## Proteins labelled by OSBP-TurboID in canine MDCK epithelial cells compared with untagged cells [1-339 of 678]

Oxysterol binding protein (OSBP) moves cholesterol from the endoplasmic reticulum to the trans-Golgi network at membrane contact sites, powered by counter-transport of the lipid PI(4)P. MDCK kidney epithelial cells stably expressing OSBP fused to the promiscuous biotin ligase TurboID, at close to endogenous OSBP levels, were given biotin for 10 minutes after an hour in vehicle (DMSO). Biotinylated proteins were captured on streptavidin beads. The comparison is wild-type MDCK cells treated the same way, which shows what streptavidin beads pick up without the ligase.

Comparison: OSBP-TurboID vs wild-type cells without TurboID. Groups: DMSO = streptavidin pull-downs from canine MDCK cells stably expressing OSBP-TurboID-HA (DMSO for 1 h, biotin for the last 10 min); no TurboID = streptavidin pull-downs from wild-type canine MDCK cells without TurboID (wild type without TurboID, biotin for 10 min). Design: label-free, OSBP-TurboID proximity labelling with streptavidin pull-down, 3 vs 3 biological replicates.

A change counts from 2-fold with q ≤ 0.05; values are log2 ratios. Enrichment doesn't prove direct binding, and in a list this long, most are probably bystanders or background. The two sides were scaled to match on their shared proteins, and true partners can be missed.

Of 2515 proteins tested, 678 were enriched.

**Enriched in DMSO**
A0A5F4CNX1: +7.7; A0A5F4BXY2: +7.4; Unconventional myosin-6 (MYO6): +7.1; A0A5F4DN90: +6.3; A0A5F4BSG0: +6.2; A0A5F4BRV2: +6.0; A0A5F4C4J5: +6.0; A0A5F4CY34: +6.0; Caveolin-1 (CAV1): +5.8; A0A5F4C3W6: +5.8.
ER lipid raft associated 2 (ERLIN2): +5.7; A0A5F4DJB2: +5.6; Dolichyl-diphosphooligosaccharide--protein glycosyltransferase subunit 2 (RPN2): +5.5; F1PVV5: +5.3; Desmoglein-3 (DSG2): +5.3; Alpha-spectrin (Q6V0G8): +5.2; Tight junction protein 2 (TJP2): +5.1; Stomatin (STOM): +5.1; A0A5F4BX60: +5.0; A0A5F4BUB7: +5.0.
A0A5F4BYM5: +4.8; A0A5F4C6V2: +4.8; A0A5F4BXW9: +4.7; A0A5F4C836: +4.7; A0A5F4BPW5: +4.7; A0A5F4CUJ9: +4.7; A0A5F4BW17: +4.6; EH domain binding protein 1 like 1 (EHBP1L1): +4.6; A0A5F4BNX6: +4.5; A0A5F4CJ22: +4.5.
3-beta-hydroxysterol Delta (14)-reductase (LBR): +4.4; A0A5F4C4T1: +4.3; A0A5F4BPC7: +4.3; Testin (TES): +4.3; Laminin alpha 3 (Q867A1): +4.3; RuvB-like helicase (RUVBL1): +4.3; Cell division cycle 20 (CDC20): +4.2; Drebrin like (DBNL): +4.1; Dihydropyrimidinase like 3 (DPYSL3): +4.0; Calnexin (CANX): +4.0.
Utrophin (Q5JCF5): +4.0; Cold shock domain containing E1 (CSDE1): +4.0; A0A5F4CNT0: +4.0; A0A5F4BV73: +3.9; Myoferlin (MYOF): +3.8; E2R7B4: +3.7; Catenin delta 1 (CTNND1): +3.7; A0A5F4BUG8: +3.6; A0A5F4BV51: +3.6; 4F2 cell-surface antigen heavy chain (4F2hc): +3.5.
A0A5F4DBQ8: +3.5; PAT1 homolog 1, processing body mRNA decay factor (PATL1): +3.5; Tripartite motif containing 25 (TRIM25): +3.5; A0A5F4CLS2: +3.5; Moesin (MSN): +3.4; A0A5F4BP33: +3.4; Nuclear distribution protein C homolog (NUDC): +3.4; PRA1 family protein (ARL6IP5): +3.4; A0A5F4CS60: +3.4; A0A5F4BYW0: +3.3.
G protein-coupled receptor class C group 5 member A (GPRC5A): +3.3; A0A5F4D8A5: +3.3; A0A5F4BWX7: +3.3; A0A5F4C7J1: +3.2; A0A5F4CJZ9: +3.2; LIM and SH3 domain protein 1 (LASP1): +3.2; A0A5F4BSP2: +3.2; TBC1 domain family member 15 (TBC1D15): +3.1; A0A5F4CB21: +3.1; A0A5F4BXB7: +3.1.
ERCC excision repair 6 like, spindle assembly checkpoint helicase (ERCC6L): +3.1; E2RRM2: +3.1; A0A5F4CBL6: +3.1; Staufen double-stranded RNA binding protein 2 (STAU2): +3.1; Ribosome-binding protein 1 (RRBP1): +3.1; A0A5F4BQ86: +3.1; A0A5F4C2G9: +3.0; Vasodilator-stimulated phosphoprotein (VASP): +3.0; A0A5F4BP80: +3.0; A0A5F4BVM4: +3.0.
Twinfilin actin binding protein 1 (TWF1): +3.0; Host cell factor C1 (HCFC1): +3.0; Cytoplasmic FMR1-interacting protein (CYFIP1): +2.9; A0A5F4D999: +2.9; A0A5F4BPA7: +2.8; A0A5F4CGT3: +2.8; A0A5F4C0I1: +2.8; A0A5F4CFS1: +2.8; Cytoskeleton associated protein 4 (CKAP4): +2.8; A0A5F4CDA0: +2.8.
Coatomer subunit beta' (COPB2): +2.8; A0A5F4BTV2: +2.7; Protein phosphatase 1 regulatory subunit 18 (PPP1R18): +2.7; A0A5F4C8R4: +2.7; A0A5F4BY68: +2.7; E2QX58: +2.7; A0A5F4CYR8: +2.7; Unconventional myosin-Id (MYO1D): +2.7; Dolichyl-diphosphooligosaccharide--protein glycosyltransferase subunit 1 (RPN1): +2.6; Tyrosine-protein phosphatase non-receptor type (PTPN11): +2.6.
A0A5F4BQ51: +2.6; Cell cycle and apoptosis regulator 2 (CCAR2): +2.6; Ubiquitin associated protein 2 (UBAP2): +2.6; A0A5F4BUX5: +2.6; Developmentally regulated GTP binding protein 2 (DRG2): +2.5; FERM domain-containing protein (EZR): +2.5; Nucleoporin 214 (NUP214): +2.5; A0A5F4CTJ0: +2.5; Transferrin receptor protein 1 (TFRC): +2.5; 26S proteasome AAA-ATPase subunit RPT1 (PSMC2): +2.4.
Solute carrier family 2 (Facilitated glucose transporter) member 1 (SLC2A1): +2.4; F1PEJ0: +2.4; Semaphorin 3C (SEMA3C): +2.4; A0A5F4DDM5: +2.3; Beta-spectrin (Q28297): +2.3; ArfGAP with FG repeats 1 (AGFG1): +2.3; A0A5F4BQ61: +2.3; A0A5F4CIL4: +2.3; High density lipoprotein binding protein (HDLBP): +2.3; Signal recognition particle receptor subunit beta (SRPRB): +2.2.
A0A5F4CA24: +2.2; Heat shock 70 kDa protein 1 (HSPA1): +2.1; A0A5F4CZ62: +2.1; Catenin beta-1 (CTNNB1): +2.0; Developmentally regulated GTP binding protein 1 (DRG1): +2.0; MAGE family member D2 (MAGED2): +2.0; SEC24 homolog B, COPII coat complex component (SEC24B): +2.0; A0A5F4CSM6: +1.9; A0A5F4CJS5: +1.9; Integrin beta (ITGB4): +1.9.
Probable ATP-dependent RNA helicase DDX46 (DDX46): +1.8; A0A5F4BQN9: +1.8; A0A5F4D0B6: +1.8; ADP ribosylation factor like GTPase 6 interacting protein 6 (ARL6IP6): +1.7; A0A5F4C1B3: +1.7; Laminin subunit gamma 2 (LAMC2): +1.6; A0A5F4BUC9: +1.6; Plectin (PLEC): +1.6; Junction plakoglobin (JUP): +1.5; Fatty acid synthase (FASN): +1.4.
A0A5F4CG77: +1.4; Ubiquitin associated protein 2 like (UBAP2L): +1.3; Eukaryotic translation initiation factor 3 subunit A (EIF3A): +1.3; A0A5F4CLC9: +1.3; Staphylococcal nuclease domain-containing protein (SND1): +1.2; Zyxin (ZYX): +1.0.

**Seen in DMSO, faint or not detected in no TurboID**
A0A5F4CT61: 3/3 replicates; A0A5F4BRR4: 3/3 replicates; Collagen alpha-1(XVII) chain (COL17A1): 3/3 replicates; A0A5F4DCU7: 3/3 replicates; A0A5F4C2G2: 3/3 replicates; Synergin gamma (SYNRG): 3/3 replicates; RAN binding protein 2 (RANBP2): 3/3 replicates; A0A5F4C3P7: 3/3 replicates; A0A5F4C9N4: 3/3 replicates; A0A5F4BNU2: 3/3 replicates; A0A5F4BZZ5: 3/3 replicates; A0A5F4BQJ9: 3/3 replicates; A0A5F4C9Y5: 3/3 replicates; Centrosomal protein 170 (CEP170): 3/3 replicates; A0A5F4BUC1: 3/3 replicates; CAP-ZIP_m domain-containing protein (WASHC2C): 3/3 replicates; Crystallin beta-gamma domain containing 3 (CRYBG3): 3/3 replicates; A0A5F4C0F2: 3/3 replicates; A0A5F4C7Q2: 3/3 replicates; C2 calcium dependent domain containing 2 (C2CD2): 3/3 replicates; A0A5F4BXA9: 3/3 replicates; Vesicle-associated membrane protein-associated protein A (VAPA): 3/3 replicates; A0A5F4BYF6: 3/3 replicates; A0A5F4CVQ5: 3/3 replicates; A0A5F4CN94: 3/3 replicates.
GRB10 interacting GYF protein 2 (GIGYF2): 3/3 replicates; Lectin, mannose binding 1 (LMAN1): 3/3 replicates; A0A5F4BUC0: 3/3 replicates; A0A5F4BNW3: 3/3 replicates; A0A5F4BRG6: 3/3 replicates; A0A5F4BSY9: 3/3 replicates; G1 to S phase transition 1 (GSPT1): 3/3 replicates; A0A5F4CAF4: 3/3 replicates; Signal recognition particle receptor subunit alpha (SRPRA): 3/3 replicates; Pleckstrin homology domain-containing family A member 8 (PLEKHA8): 3/3 replicates; XPA binding protein 2 (XAB2): 3/3 replicates; A0A5F4C0D2: 3/3 replicates; A0A5F4DIU3: 3/3 replicates; A0A5F4C2J4: 3/3 replicates; Shroom family member 2 (SHROOM2): 3/3 replicates; A0A5F4CWM1: 3/3 replicates; HAUS augmin like complex subunit 6 (HAUS6): 3/3 replicates; A0A5F4BS37: 3/3 replicates; A0A5F4DGI7: 3/3 replicates; Kinetochore scaffold 1 (KNL1): 3/3 replicates; A0A5F4CKZ5: 3/3 replicates; A0A5F4C6M9: 3/3 replicates; A0A5F4CMN7: 3/3 replicates; MET transcriptional regulator MACC1 (MACC1): 3/3 replicates; A0A5F4C631: 3/3 replicates.
Transmembrane p24 trafficking protein 9 (TMED9): 3/3 replicates; A0A5F4CQT0: 3/3 replicates; A0A5F4BVD7: 3/3 replicates; A0A5F4C0R5: 3/3 replicates; Chromosome 4 C1orf198 homolog (C4H1orf198): 3/3 replicates; A0A5F4DKY1: 3/3 replicates; Ankyrin repeat and LEM domain containing 2 (ANKLE2): 3/3 replicates; A0A5F4BQF7: 3/3 replicates; Transforming acidic coiled-coil containing protein 3 (TACC3): 3/3 replicates; Immunoglobulin binding protein 1 (IGBP1): 3/3 replicates; Protein phosphatase 1 regulatory subunit (PPP1R12A): 3/3 replicates; A0A5F4BR19: 3/3 replicates; A0A5F4BWJ6: 3/3 replicates; A0A5F4BNV2: 3/3 replicates; A0A5F4DEZ3: 3/3 replicates; Protein transport protein sec16 (SEC16A): 3/3 replicates; LIM domain containing preferred translocation partner in lipoma (LPP): 3/3 replicates; B cell receptor associated protein 31 (BCAP31): 3/3 replicates; UPF1 RNA helicase and ATPase (UPF1): 3/3 replicates; NIMA related kinase 9 (NEK9): 3/3 replicates; A0A5F4CH02: 3/3 replicates; A0A5F4C8N3: 3/3 replicates; Yes associated protein 1 (YAP1): 3/3 replicates; Coronin (CORO1C): 3/3 replicates; A0A5F4C9D6: 3/3 replicates.
A0A5F4BWQ6: 3/3 replicates; Enhancer of mRNA-decapping protein 3 (EDC3): 3/3 replicates; Coiled-coil domain containing 102A (CCDC102A): 3/3 replicates; A0A5F4CNU4: 3/3 replicates; BUB1 mitotic checkpoint serine/threonine kinase (BUB1): 3/3 replicates; Very-long-chain enoyl-CoA reductase (TECR): 3/3 replicates; A0A5F4BV92: 3/3 replicates; A0A5F4BP34: 3/3 replicates; A0A5F4BQ29: 3/3 replicates; Proline rich coiled-coil 2A (PRRC2A): 3/3 replicates; Caveolin-2 (CAV2): 3/3 replicates; A0A5F4C6Q9: 3/3 replicates; TATA element modulatory factor 1 (TMF1): 3/3 replicates; Junctophilin (JPH1): 3/3 replicates; Shootin-1 (SHTN1): 3/3 replicates; A0A5F4BRV1: 3/3 replicates; A0A5F4BSD0: 3/3 replicates; Chromosome 7 C1orf116 homolog (C7H1orf116): 3/3 replicates; E2RF43: 3/3 replicates; A0A5F4C3N4: 3/3 replicates; Cation-independent mannose-6-phosphate receptor (IGF2R): 3/3 replicates; Spermatogenesis associated 2 (SPATA2): 3/3 replicates; PEAK1 related, kinase-activating pseudokinase 1 (PRAG1): 3/3 replicates; A0A5F4CMM7: 3/3 replicates; Non-specific serine/threonine protein kinase (SLK): 3/3 replicates.
C2CD2 like (C2CD2L): 3/3 replicates; A0A5F4CBQ1: 3/3 replicates; A0A5F4D0K2: 3/3 replicates; Protein phosphatase 1 regulatory subunit 15B (PPP1R15B): 3/3 replicates; A0A5F4BZI0: 3/3 replicates; A0A5F4C7F5: 3/3 replicates; A0A5F4BP59: 3/3 replicates; Villin like (VILL): 3/3 replicates; Sciellin (SCEL): 3/3 replicates; F1PTG8: 3/3 replicates; A0A5F4C0K3: 3/3 replicates; A0A5F4CAP1: 3/3 replicates; GEN1 Holliday junction 5' flap endonuclease (GEN1): 3/3 replicates; Cation-transporting ATPase (ATP13A1): 3/3 replicates; A0A5F4D387: 3/3 replicates; Synaptopodin (SYNPO): 3/3 replicates; A0A5F4CF70: 3/3 replicates; A0A5F4BSI5: 3/3 replicates; A0A5F4CRS1: 3/3 replicates; AUP1 lipid droplet regulating VLDL assembly factor (AUP1): 3/3 replicates; A0A5F4BS35: 3/3 replicates; STAM binding protein like 1 (STAMBPL1): 3/3 replicates; A0A5F4C5J4: 3/3 replicates; A0A5F4CX60: 3/3 replicates; V-type proton ATPase subunit a (ATP6V0A1): 3/3 replicates.
A0A5F4BQH4: 3/3 replicates; A0A5F4CXQ7: 3/3 replicates; WW domain containing transcription regulator 1 (WWTR1): 3/3 replicates; Adipogenesis regulatory factor (ADIRF): 3/3 replicates; A0A5F4BS55: 3/3 replicates; Furin, paired basic amino acid cleaving enzyme (FURIN): 3/3 replicates; A0A5F4BR97: 3/3 replicates; A0A5F4CMR0: 3/3 replicates; A0A5F4C6W3: 3/3 replicates; A0A5F4BTH5: 3/3 replicates; G2 and S-phase expressed 1 (GTSE1): 3/3 replicates; A0A5F4BY54: 3/3 replicates; FAM83H protein (FAM83H): 3/3 replicates; Dolichyl-diphosphooligosaccharide--protein glycosyltransferase subunit STT3A (STT3A): 3/3 replicates; A0A5F4CK85: 3/3 replicates; A0A5F4DED0: 3/3 replicates; Synaptosome associated protein 29 (SNAP29): 3/3 replicates; A0A5F4D3S8: 3/3 replicates; ER lipid raft associated 1 (ERLIN1): 3/3 replicates; A0A5F4D0F0: 3/3 replicates; A0A5F4BQM6: 3/3 replicates; Signal recognition particle subunit SRP54 (SRP54): 3/3 replicates; Mitotic spindle positioning (MISP): 3/3 replicates; A0A5F4BQ11: 3/3 replicates; Ion_trans domain-containing protein (TRPV4): 3/3 replicates.
A0A5F4BRN4: 3/3 replicates; Amino acid transporter (SLC1A5): 3/3 replicates; EPS8 like 2 (EPS8L2): 3/3 replicates; A0A5F4BQY6: 3/3 replicates; A0A5F4CU74: 3/3 replicates; Sodium/myo-inositol cotransporter (SLC5A3): 3/3 replicates; Ceramide synthase 2 (CERS2): 3/3 replicates; A0A5F4CKK7: 3/3 replicates; Ceramide transfer protein (CERT1): 3/3 replicates; A0A5F4BPE1: 3/3 replicates; A0A5F4CJH5: 3/3 replicates; Transmembrane protein 209 (TMEM209): 3/3 replicates; A0A5F4CB52: 3/3 replicates; A0A5F4C9Y9: 3/3 replicates; A0A5F4BZC7: 3/3 replicates; A0A5F4BYV2: 3/3 replicates; A0A5F4BW99: 3/3 replicates; A0A5F4CN11: 3/3 replicates; E2RJF8: 3/3 replicates; A0A5F4BUD1: 3/3 replicates; A0A5F4BUW7: 3/3 replicates; A0A5F4C837: 3/3 replicates; A0A5F4CS73: 3/3 replicates; HN1 (JPT1): 3/3 replicates; Bile salt export pump (Abcb11e): 3/3 replicates.
FYVE and coiled-coil domain containing 1 (FYCO1): 3/3 replicates; A0A5F4BZ05: 3/3 replicates; A0A5F4DB59: 3/3 replicates; A0A5F4BNQ5: 3/3 replicates; Antigen peptide transporter 2 (TAP2): 3/3 replicates; A0A5F4CGT8: 3/3 replicates; A0A5F4BSY1: 3/3 replicates; Periplakin (Q8SPS5): 3/3 replicates; GRIP and coiled-coil domain containing 1 (GCC1): 3/3 replicates; Uncharacterized protein (LOC102153864): 3/3 replicates; A0A5F4DBJ2: 3/3 replicates; A0A5F4C1T2: 3/3 replicates; BCAS3 microtubule associated cell migration factor (BCAS3): 3/3 replicates; WD repeat domain, phosphoinositide interacting 2 (WIPI2): 3/3 replicates; Zinc finger FYVE-type containing 1 (ZFYVE1): 3/3 replicates; DENN domain containing 4C (DENND4C): 3/3 replicates; Rho GTPase activating protein 1 (ARHGAP1): 3/3 replicates; Insulin receptor substrate 2 (IRS2): 3/3 replicates.

Proteins enriched by the ligase include ER proteins (ERLIN2, the oligosaccharyltransferase subunit RPN2), raft and caveolar proteins (caveolin-1, stomatin), and junctional proteins such as DSG2 and TJP2. This mix fits OSBP working at ER–Golgi contacts while polarized cargo passes nearby. Proximity labelling reports what comes near the bait, not how much of a protein the cell contains, and many enriched entries are uncharacterized dog database entries.